# Proteins in the culture medium of human primary hepatocytes (DMSO solvent control) (rows 1–216 of 867)

This is the medium from human primary hepatocytes cultured for 24 hours with 1% DMSO, collected to study which proteins the cells release. It served as the solvent control in a study of the complex I-inhibiting pesticide tebufenpyrad. Hepatocytes secrete many plasma proteins, including acute-phase proteins and apolipoproteins.

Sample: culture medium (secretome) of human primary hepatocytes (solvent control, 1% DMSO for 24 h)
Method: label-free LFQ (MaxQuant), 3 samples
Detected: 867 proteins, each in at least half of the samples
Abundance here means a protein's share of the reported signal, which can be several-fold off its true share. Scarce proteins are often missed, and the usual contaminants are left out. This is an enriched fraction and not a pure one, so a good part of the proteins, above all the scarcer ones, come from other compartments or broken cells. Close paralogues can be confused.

ORM1 (Alpha-1-acid glycoprotein 1): 7%, annotated in: secreted; ADH1B (All-trans-retinol dehydrogenase [NAD(+)] ADH1B): 5.5%, annotated in: cytoplasm; SERPINA1 (Alpha-1-antitrypsin): 4.4%, annotated in: secreted and endoplasmic reticulum; GSTA1 (Glutathione S-transferase A1): 3.8%, annotated in: cytoplasm; HP (Haptoglobin): 2.8%, annotated in: secreted; ALDOB (Fructose-bisphosphate aldolase B): 2.6%, annotated in: cytoplasm and cytosol; FABP1 (Fatty acid-binding protein, liver): 2.1%, annotated in: cytoplasm; ADH4 (All-trans-retinol dehydrogenase [NAD(+)] ADH4): 1.9%, annotated in: cytoplasm; PEBP1 (Phosphatidylethanolamine-binding protein 1): 1.8%, annotated in: cytoplasm; APOC3 (Apolipoprotein C-III): 1.4%, annotated in: secreted; H2BC9/H2BC15/H2BC4/… (Histone H2B type 1-H): 1.3%, annotated in: nucleus and chromosome; ADH1A (Alcohol dehydrogenase 1A): 1.1%, annotated in: cytoplasm; GSTA2 (Glutathione S-transferase A2): 1%, annotated in: cytoplasm; ADH1C (Alcohol dehydrogenase 1C): 0.98%, annotated in: cytoplasm; ALDH1A1 (Aldehyde dehydrogenase 1A1): 0.97%, annotated in: cytoplasm and cytosol.
DCXR (L-xylulose reductase): 0.93%, annotated in: membrane; H2AC18/H2AC20 (Histone H2A type 2-A): 0.93%, annotated in: nucleus and chromosome; SERPINA3 (Alpha-1-antichymotrypsin): 0.92%, annotated in: secreted; APOA1 (Apolipoprotein A-I): 0.91%, annotated in: secreted; BHMT (Betaine--homocysteine S-methyltransferase 1): 0.86%, annotated in: cytoplasm and cytosol; ACTG1 (Actin, cytoplasmic 2): 0.77%, annotated in: cytoplasm and cytoskeleton; ASS1 (Argininosuccinate synthase): 0.77%, annotated in: cytoplasm and cytosol; H3-3A/H3C1/H3C15/… (Histone H3.3): 0.75%, annotated in: nucleus and chromosome; AOX1 (Aldehyde oxidase): 0.74%, annotated in: cytoplasm; H4C1 (Histone H4): 0.72%, annotated in: nucleus and chromosome; SORD (Sorbitol dehydrogenase): 0.71%, annotated in: mitochondrion and cell projection; AMBP (Protein AMBP): 0.69%, annotated in: secreted and endoplasmic reticulum; PPIA (Peptidyl-prolyl cis-trans isomerase A): 0.62%, annotated in: cytoplasm and secreted; GAPDH (Glyceraldehyde-3-phosphate dehydrogenase): 0.59%, annotated in: cytoplasm and cytosol; FBP1 (Fructose-1,6-bisphosphatase 1): 0.58%.
IDH1 (Isocitrate dehydrogenase [NADP] cytoplasmic): 0.58%, annotated in: cytoplasm and cytosol; SAA1 (Serum amyloid A-1 protein): 0.55%, annotated in: secreted; CPS1 (Carbamoyl-phosphate synthase [ammonia], mitochondrial): 0.54%, annotated in: mitochondrion and nucleus; PRDX6 (Peroxiredoxin-6): 0.54%, annotated in: cytoplasm and lysosome; CES1 (Liver carboxylesterase 1): 0.53%, annotated in: endoplasmic reticulum and cytoplasm; APOE (Apolipoprotein E): 0.51%, annotated in: secreted and extracellular space; ADH6 (Alcohol dehydrogenase 6): 0.51%, annotated in: cytoplasm; HPD (4-hydroxyphenylpyruvate dioxygenase): 0.51%, annotated in: cytoplasm and endoplasmic reticulum; PTGR1 (Prostaglandin reductase 1): 0.51%, annotated in: cytoplasm; B2M (Beta-2-microglobulin): 0.5%, annotated in: secreted and cell surface; UGP2 (UTP--glucose-1-phosphate uridylyltransferase): 0.46%, annotated in: cytoplasm; RIDA (2-iminobutanoate/2-iminopropanoate deaminase): 0.45%, annotated in: cytoplasm and nucleus; APOH (Beta-2-glycoprotein 1): 0.45%, annotated in: secreted; RPL11 (Large ribosomal subunit protein uL5): 0.44%, annotated in: nucleus and nucleolus; GLUD1/GLUD2 (Glutamate dehydrogenase 1, mitochondrial): 0.43%, annotated in: mitochondrion and endoplasmic reticulum.
PRDX1 (Peroxiredoxin-1): 0.42%, annotated in: cytoplasm and melanosome; AKR1C1 (Aldo-keto reductase family 1 member C1): 0.41%, annotated in: cytoplasm and cytosol; AGXT (Alanine--glyoxylate aminotransferase): 0.39%, annotated in: peroxisome; CFB (Complement factor B): 0.37%, annotated in: secreted and cell surface; CLU (Clusterin): 0.37%, annotated in: secreted and cytoplasm; APOA4 (Apolipoprotein A-IV): 0.35%, annotated in: secreted; ENO1 (Alpha-enolase): 0.35%, annotated in: cytoplasm and cell membrane; SHMT1 (Serine hydroxymethyltransferase, cytosolic): 0.34%, annotated in: cytoplasm; CAT (Catalase): 0.33%, annotated in: peroxisome; C3 (Complement C3): 0.33%, annotated in: secreted and cell surface; ACTC1/ACTA1/ACTA2/… (Actin, alpha cardiac muscle 1): 0.32%, annotated in: cytoplasm and cytoskeleton; TKFC (Triokinase/FMN cyclase): 0.32%; GOT2 (Aspartate aminotransferase, mitochondrial): 0.32%, annotated in: mitochondrion and cell membrane; ORM2 (Alpha-1-acid glycoprotein 2): 0.31%, annotated in: secreted; RBP4 (Retinol-binding protein 4): 0.31%, annotated in: secreted.
AKR1A1 (Aldo-keto reductase family 1 member A1): 0.3%, annotated in: cytoplasm and cytosol; HSPE1 (10 kDa heat shock protein, mitochondrial): 0.3%, annotated in: mitochondrion; LDHA (L-lactate dehydrogenase A chain): 0.29%, annotated in: cytoplasm; GC (Vitamin D-binding protein): 0.29%, annotated in: secreted; GRHPR (Glyoxylate reductase/hydroxypyruvate reductase): 0.29%; ACAA2 (3-ketoacyl-CoA thiolase, mitochondrial): 0.29%, annotated in: mitochondrion; TXN (Thioredoxin): 0.27%, annotated in: nucleus and cytoplasm; EEF1A1/EEF1A1P5/EEF1A2 (Elongation factor 1-alpha 1): 0.27%, annotated in: cytoplasm and nucleus; TTR (Transthyretin): 0.27%, annotated in: secreted and cytoplasm; APOC1 (Apolipoprotein C-I): 0.26%, annotated in: secreted; FN1 (Fibronectin): 0.26%, annotated in: secreted and extracellular space; TF (Serotransferrin): 0.26%, annotated in: secreted; DDT/DDTL (D-dopachrome decarboxylase): 0.26%, annotated in: cytoplasm; PFN1 (Profilin-1): 0.26%, annotated in: cytoplasm and cytoskeleton; F2 (Prothrombin): 0.25%, annotated in: secreted and extracellular space.
UGT2B10 (UDP-glucuronosyltransferase 2B10): 0.25%, annotated in: microsome membrane and endoplasmic reticulum; PGK1 (Phosphoglycerate kinase 1): 0.25%, annotated in: cytoplasm and cytosol; GSTM1 (Glutathione S-transferase Mu 1): 0.24%, annotated in: cytoplasm; FAH (Fumarylacetoacetase): 0.24%; HPX (Hemopexin): 0.24%, annotated in: secreted; YWHAE (14-3-3 protein epsilon): 0.23%, annotated in: nucleus and cytoplasm; ARG1 (Arginase-1): 0.22%, annotated in: cytoplasm and cytoplasmic granule; PGM1 (Phosphoglucomutase-1): 0.22%, annotated in: cytoplasm; PYGL (Glycogen phosphorylase, liver form): 0.22%, annotated in: cytoplasm and cytosol; GPI (Glucose-6-phosphate isomerase): 0.22%, annotated in: cytoplasm and secreted; HSPA8 (Heat shock cognate 71 kDa protein): 0.22%, annotated in: cytoplasm and melanosome; SELENBP1 (Methanethiol oxidase): 0.22%, annotated in: nucleus and cytoplasm; CBR1 (Carbonyl reductase [NADPH] 1): 0.21%, annotated in: cytoplasm; MDH2 (Malate dehydrogenase, mitochondrial): 0.21%, annotated in: mitochondrion; FBP2 (Fructose-1,6-bisphosphatase isozyme 2): 0.21%, annotated in: cell junction and cytoplasm.
AKR1C2 (Aldo-keto reductase family 1 member C2): 0.21%, annotated in: cytoplasm and cytosol; CYB5A (Cytochrome b5): 0.21%, annotated in: endoplasmic reticulum and microsome membrane; GOT1 (Aspartate aminotransferase, cytoplasmic): 0.21%, annotated in: cytoplasm; PARK7 (Parkinson disease protein 7): 0.2%, annotated in: cell membrane and cytoplasm; ACY1 (Aminoacylase-1): 0.2%, annotated in: cytoplasm; SERPING1 (Plasma protease C1 inhibitor): 0.2%, annotated in: secreted; ALDH2 (Aldehyde dehydrogenase, mitochondrial): 0.2%, annotated in: mitochondrion; TPI1 (Triosephosphate isomerase): 0.2%, annotated in: cytoplasm; MAT1A (S-adenosylmethionine synthase isoform type-1): 0.2%; C4B (Complement C4-B): 0.2%, annotated in: secreted and synapse; ASL (Argininosuccinate lyase): 0.2%; APOC2 (Apolipoprotein C-II): 0.2%, annotated in: secreted; MIF (Macrophage migration inhibitory factor): 0.2%, annotated in: secreted and cytoplasm; SERPINC1 (Antithrombin-III): 0.19%, annotated in: secreted and extracellular space; CA2 (Carbonic anhydrase 2): 0.19%, annotated in: cytoplasm and cell membrane.
AKR7A3 (Aldo-keto reductase family 7 member A3): 0.19%, annotated in: cytoplasm; ACAT1 (Acetyl-CoA acetyltransferase, mitochondrial): 0.19%, annotated in: mitochondrion; DPYS (Dihydropyrimidinase): 0.19%; GCHFR (GTP cyclohydrolase 1 feedback regulatory protein): 0.19%, annotated in: nucleus and cytoplasm; MT1X (Metallothionein-1X): 0.19%; ALAD (Delta-aminolevulinic acid dehydratase): 0.18%, annotated in: cytoplasm and cytosol; HSPD1 (60 kDa heat shock protein, mitochondrial): 0.18%, annotated in: mitochondrion; OTC (Ornithine transcarbamylase, mitochondrial): 0.17%, annotated in: mitochondrion; AHSG (Alpha-2-HS-glycoprotein): 0.17%, annotated in: secreted; PRDX2 (Peroxiredoxin-2): 0.17%, annotated in: cytoplasm; APOA2 (Apolipoprotein A-II): 0.16%, annotated in: secreted; VTN (Vitronectin): 0.16%, annotated in: secreted and extracellular space; ECHS1 (Enoyl-CoA hydratase, mitochondrial): 0.16%, annotated in: mitochondrion; GSTO1 (Glutathione S-transferase omega-1): 0.16%, annotated in: cytoplasm and cytosol; HSP90AA1 (Heat shock protein HSP 90-alpha): 0.16%, annotated in: nucleus and cytoplasm.
CP (Ceruloplasmin): 0.16%, annotated in: secreted; GPT (Alanine aminotransferase 1): 0.15%, annotated in: cytoplasm; AK2 (Adenylate kinase 2, mitochondrial): 0.15%, annotated in: mitochondrion; ABHD14B (Putative protein-lysine deacylase ABHD14B): 0.15%, annotated in: cytoplasm and nucleus; CMBL (Carboxymethylenebutenolidase homolog): 0.15%, annotated in: cytoplasm and cytosol; C1R (Complement C1r subcomponent): 0.15%, annotated in: secreted and cell surface; A1BG (Alpha-1B-glycoprotein): 0.14%, annotated in: secreted; H1-4/H1-3/H1-1 (Histone H1.4): 0.14%, annotated in: nucleus and chromosome; FGA (Fibrinogen alpha chain): 0.14%, annotated in: secreted; ATP5F1B (ATP synthase F(1) complex subunit beta, mitochondrial): 0.14%, annotated in: mitochondrion; UPB1 (Beta-ureidopropionase): 0.14%, annotated in: cytoplasm; AGT (Angiotensinogen): 0.13%, annotated in: secreted; TGFBI (Transforming growth factor-beta-induced protein ig-h3): 0.13%, annotated in: secreted and extracellular space; HINT1 (Adenosine 5'-monophosphoramidase HINT1): 0.13%, annotated in: cytoplasm and nucleus; GPD1 (Glycerol-3-phosphate dehydrogenase [NAD(+)], cytoplasmic): 0.13%, annotated in: cytoplasm.
PRAP1 (Proline-rich acidic protein 1): 0.13%, annotated in: secreted and endoplasmic reticulum; HMGCS2 (Hydroxymethylglutaryl-CoA synthase, mitochondrial): 0.13%, annotated in: mitochondrion; DBI (Acyl-CoA-binding protein): 0.13%, annotated in: endoplasmic reticulum and Golgi; RARRES2 (Retinoic acid receptor responder protein 2): 0.13%, annotated in: secreted; HSPA1A/HSPA1B (Heat shock 70 kDa protein 1A): 0.13%, annotated in: cytoplasm and nucleus; NME2/NME2P1 (Nucleoside diphosphate kinase B): 0.13%, annotated in: cytoplasm and cell projection; SOD1 (Superoxide dismutase [Cu-Zn]): 0.13%, annotated in: cytoplasm and nucleus; CRYZ (Quinone oxidoreductase): 0.13%, annotated in: cytoplasm; C1S (Complement C1s subcomponent): 0.12%, annotated in: secreted and cell surface; SERPINA4 (Kallistatin): 0.12%, annotated in: secreted; PSME2 (Proteasome activator complex subunit 2): 0.12%; AHCY (Adenosylhomocysteinase): 0.12%, annotated in: cytoplasm and melanosome; MDH1 (Malate dehydrogenase, cytoplasmic): 0.12%, annotated in: cytoplasm and cytosol; AKR1D1 (Aldo-keto reductase family 1 member D1): 0.12%, annotated in: cytoplasm; ADH5 (Alcohol dehydrogenase class-3): 0.12%, annotated in: cytoplasm.
PDIA3 (Protein disulfide-isomerase A3): 0.12%, annotated in: endoplasmic reticulum and melanosome; PGAM1 (Phosphoglycerate mutase 1): 0.12%; BLVRB (Flavin reductase (NADPH)): 0.12%, annotated in: cytoplasm; H2AC6/H2AC25/H2AC4 (Histone H2A type 1-C): 0.12%, annotated in: nucleus and chromosome; CST3 (Cystatin-C): 0.12%, annotated in: secreted; GATM (Glycine amidinotransferase, mitochondrial): 0.12%, annotated in: mitochondrion and cytoplasm; EPHX1 (Epoxide hydrolase 1): 0.12%, annotated in: microsome membrane and endoplasmic reticulum; KHK (Ketohexokinase): 0.12%; PTMS (Parathymosin): 0.11%; QDPR (Dihydropteridine reductase): 0.11%; ENO3 (Beta-enolase): 0.11%, annotated in: cytoplasm; P4HB (Protein disulfide-isomerase): 0.11%, annotated in: endoplasmic reticulum and melanosome; SERPINE1 (Plasminogen activator inhibitor 1): 0.11%, annotated in: secreted; PCK2 (Phosphoenolpyruvate carboxykinase [GTP], mitochondrial): 0.11%, annotated in: mitochondrion; TST (Thiosulfate sulfurtransferase): 0.11%, annotated in: mitochondrion.
CTH (Cystathionine gamma-lyase): 0.11%, annotated in: cytoplasm; HSP90AB1 (Heat shock protein HSP 90-beta): 0.11%, annotated in: cytoplasm and melanosome; ACTN4 (Alpha-actinin-4): 0.11%, annotated in: nucleus and cytoplasm; HGD (Homogentisate 1,2-dioxygenase): 0.11%; PRDX3 (Thioredoxin-dependent peroxide reductase, mitochondrial): 0.11%, annotated in: mitochondrion and cytoplasm; FH (Fumarate hydratase, mitochondrial): 0.11%, annotated in: mitochondrion and cytoplasm; BHMT2 (S-methylmethionine--homocysteine S-methyltransferase BHMT2): 0.1%; H1-0 (Histone H1.0): 0.1%, annotated in: nucleus and chromosome; QPRT (Nicotinate-nucleotide pyrophosphorylase [carboxylating]): 0.1%; GDI2 (Rab GDP dissociation inhibitor beta): 0.1%, annotated in: cytoplasm and membrane; CNDP2 (Cytosolic non-specific dipeptidase): 0.1%, annotated in: cytoplasm; KRT18 (Keratin, type I cytoskeletal 18): 0.1%, annotated in: nucleus and cytoplasm; SULT2A1 (Sulfotransferase 2A1): 0.098%, annotated in: cytoplasm; HSPA5 (Endoplasmic reticulum chaperone BiP): 0.097%, annotated in: endoplasmic reticulum and melanosome; AKR1C3 (Aldo-keto reductase family 1 member C3): 0.097%, annotated in: cytoplasm.
NIT2 (Omega-amidase NIT2): 0.096%, annotated in: cytoplasm; GSTZ1 (Maleylacetoacetate isomerase): 0.096%, annotated in: cytoplasm; C11orf54 (Ester hydrolase C11orf54): 0.096%, annotated in: nucleus and cytoplasm; PLG (Plasminogen): 0.094%, annotated in: secreted; DDAH1 (N(G),N(G)-dimethylarginine dimethylaminohydrolase 1): 0.094%; PSME1 (Proteasome activator complex subunit 1): 0.093%; KNG1 (Kininogen-1): 0.093%, annotated in: secreted and extracellular space; ABCB9 (ABC-type oligopeptide transporter ABCB9): 0.093%, annotated in: lysosome; PIGR (Polymeric immunoglobulin receptor): 0.092%, annotated in: cell membrane and secreted; FASN (Fatty acid synthase): 0.091%, annotated in: cytoplasm and melanosome; ACO1 (Cytoplasmic aconitate hydratase): 0.09%, annotated in: cytoplasm and cytosol; FTCD (Formimidoyltransferase-cyclodeaminase): 0.089%, annotated in: cytoplasm and cytosol; RPN1 (Dolichyl-diphosphooligosaccharide--protein glycosyltransferase subunit 1): 0.088%, annotated in: endoplasmic reticulum and melanosome; PPIB (Peptidyl-prolyl cis-trans isomerase B): 0.087%, annotated in: virion and endoplasmic reticulum; AGL (Glycogen debranching enzyme): 0.087%, annotated in: cytoplasm.
HAGH (Hydroxyacylglutathione hydrolase, mitochondrial): 0.086%, annotated in: mitochondrion and cytoplasm; TALDO1 (Transaldolase): 0.086%, annotated in: nucleus and cytoplasm; PRDX5 (Peroxiredoxin-5, mitochondrial): 0.084%, annotated in: mitochondrion and cytoplasm; ITIH4 (Inter-alpha-trypsin inhibitor heavy chain H4): 0.084%, annotated in: secreted; EPHX2 (Bifunctional epoxide hydrolase 2): 0.083%, annotated in: cytoplasm and peroxisome; FDPS (Farnesyl pyrophosphate synthase): 0.082%, annotated in: cytoplasm; ABAT (4-aminobutyrate aminotransferase, mitochondrial): 0.08%, annotated in: mitochondrion; FGG (Fibrinogen gamma chain): 0.08%, annotated in: secreted; ITIH2 (Inter-alpha-trypsin inhibitor heavy chain H2): 0.077%, annotated in: secreted; ALDH9A1 (4-trimethylaminobutyraldehyde dehydrogenase): 0.077%, annotated in: cytoplasm and cytosol; PBLD (Phenazine biosynthesis-like domain-containing protein): 0.076%; AKR1C4 (Aldo-keto reductase family 1 member C4): 0.075%, annotated in: cytoplasm and cytosol; CFL2 (Cofilin-2): 0.075%, annotated in: nucleus and cytoplasm; PSAT1 (Phosphoserine aminotransferase): 0.075%; COX6B1 (Cytochrome c oxidase subunit 6B1): 0.075%, annotated in: mitochondrion.
MPST (3-mercaptopyruvate sulfurtransferase): 0.074%, annotated in: cytoplasm and mitochondrion; ACAT2 (Acetyl-CoA acetyltransferase, cytosolic): 0.074%, annotated in: cytoplasm and cytosol; CTSD (Cathepsin D): 0.072%, annotated in: lysosome and melanosome; GSTT1 (Glutathione S-transferase theta-1): 0.071%, annotated in: cytoplasm; ESD (S-formylglutathione hydrolase): 0.071%, annotated in: cytoplasm and cytoplasmic vesicle; HNRNPA2B1 (Heterogeneous nuclear ribonucleoproteins A2/B1): 0.071%, annotated in: nucleus and nucleoplasm.

Classic hepatocyte-secreted plasma proteins rank high, among them alpha-1-acid glycoprotein, alpha-1-antitrypsin, haptoglobin, serum amyloid A and apolipoproteins A-I and C-III. Abundant cytosolic enzymes and core histones are mixed in with them. These most likely come from cells that leaked or lysed during culture, so the medium is not a pure secretome.